**Positive-mode metabolites of a totally drug-resistant Mycobacterium tuberculosis strain grown on filters**

A Mycobacterium tuberculosis isolate described as totally drug-resistant was grown on agar-supported filters to mid-log phase without added trehalose. The bacilli were quenched in cold acetonitrile, methanol and water, lysed mechanically and analysed by reversed-phase LC-MS in positive mode. The study examines how trehalose metabolism in such strains relates to drug tolerance and the emergence of resistance.

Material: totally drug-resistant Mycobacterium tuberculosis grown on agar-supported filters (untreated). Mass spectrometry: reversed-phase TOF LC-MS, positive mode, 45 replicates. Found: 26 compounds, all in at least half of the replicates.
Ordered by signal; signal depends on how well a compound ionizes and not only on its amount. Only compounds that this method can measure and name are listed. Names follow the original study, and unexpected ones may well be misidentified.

1. Pyroglutamic acid
2. Alanine
3. beta-Alanine
4. GABA
5. 3-Aminoisobutyric acid
6. Leucine
7. Homoserine
8. Threonine
9. D-Alanyl-D-alanine
10. Lysine
11. Citrulline
12. O-Acetylhomoserine
13. 2-Aminoadipic acid
14. 4-Aminobutyraldehyde
15. Aspartic acid
16. Histidine
17. Tryptophan
18. Ornithine
19. Arginine
20. Guanosine
21. 2-Acetylaminoadipic acid
22. 4-Acetamidobutanal
23. 4-Guanidinobutanal
24. Guanine
25. 5'-Methylthioadenosine
26. 2-Aminoadipate 6-semialdehyde

Pyroglutamic acid heads the list, followed by alanine, GABA and their isomers. D-Alanyl-D-alanine, the dipeptide that caps peptidoglycan precursors, is among the more prominent signals. Threonine and homoserine share one value, as do alanine and beta-alanine, because these isomers were not separated.